## Zea mays 50S ribosomal protein L27 chloroplastic (LOC100283825) [K7W1Y2]

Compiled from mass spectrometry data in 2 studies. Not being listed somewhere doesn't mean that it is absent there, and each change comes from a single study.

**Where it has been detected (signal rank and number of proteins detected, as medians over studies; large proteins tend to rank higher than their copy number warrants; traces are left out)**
- leaf (Zea mays with Bipolaris maydis) | no. 300 of 680 (1 study)
- leaf | no. 570 of 1700 (1 study)

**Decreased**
- water stress vs well-watered [leaves of drought-sensitive popcorn inbred line L61 (Zea mays var. everta)]: 15× (n=3)